# Pseudomonas putida PP_4552 MaoC-like domain-containing protein

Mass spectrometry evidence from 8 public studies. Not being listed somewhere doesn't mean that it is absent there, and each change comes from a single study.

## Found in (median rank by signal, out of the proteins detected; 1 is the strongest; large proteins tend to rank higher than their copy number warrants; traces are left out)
  cultured cells: #700 of 2100 (8 studies, middle half 640 to 790)

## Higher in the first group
  CRISPRi array targeting PP_0368, PP_0528, PP_0751, PP_0815 vs control strain, in Pseudomonas putida KT2440 engineered strains for isoprenol production: 4.2x (n=3)

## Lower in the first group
  CRISPRi PP_0368+PP_0751+PP_0812+PP_0815 vs control strain, in Pseudomonas putida KT2440 CRISPRi strains engineered for isoprenol production: 2.2x (n=3)
  CRISPRi PP_0751+PP_0814+PP_4189 vs control strain, in Pseudomonas putida KT2440 CRISPRi strains engineered for isoprenol production: 1.8x (n=3)
  CRISPRi PP_0812+PP_0813 vs control strain, in Pseudomonas putida KT2440 CRISPRi strains engineered for isoprenol production: 2.3x (n=3)